erp-44.2, Endoplasmic reticulum resident protein 44.2, Caenorhabditis elegans

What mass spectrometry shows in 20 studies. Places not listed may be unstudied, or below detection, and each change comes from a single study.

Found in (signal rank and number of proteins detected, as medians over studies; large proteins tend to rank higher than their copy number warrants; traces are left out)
dauer larva; #950 of 3100 (1 study)
larva; #1100 of 3300 (1 study)
L4 larva; #1200 of 3800 (2 studies, 1000 to 1400)
whole organism; #1400 of 4800 (4 studies, 1300 to 1500)
young adult; #1600 of 5200 (2 studies, 870 to 2300)
whole animal; #1600 of 5000 (3 studies, 1100 to 2100)
whole body; #1900 of 5200 (6 studies, 1600 to 2100)

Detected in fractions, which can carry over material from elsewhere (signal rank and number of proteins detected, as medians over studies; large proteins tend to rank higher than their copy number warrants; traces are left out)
L4 larva, mitochondria; #700 of 5900 (1 study)
whole animal, polysomes; #800 of 2900 (1 study)

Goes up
adult day 5 vs adult day 1 [single whole adult Caenorhabditis elegans worms]: 1.6-fold (n=11)
added Hsp17 vs no added chaperone [soluble fraction of lysate from non-synchronized hsp-17 deletion Caenorhabditis elegans heated at 37 °C]: 1.9-fold (n=4)

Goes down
day 5 vs day 1 of adulthood, wild type [whole adult C. elegans worms]: 1.6-fold (n=4)

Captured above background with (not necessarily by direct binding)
Hsp16.2 pull-down vs pre-immune serum control, at 20 °C [antiserum co-immunoprecipitations from lysate of mixed-stage Caenorhabditis elegans worms]: 29-fold (n=3)
Hsp16.2 pull-down vs pre-immune serum control, at 37 °C [antiserum co-immunoprecipitations from lysate of mixed-stage Caenorhabditis elegans worms]: 3.9-fold (n=3)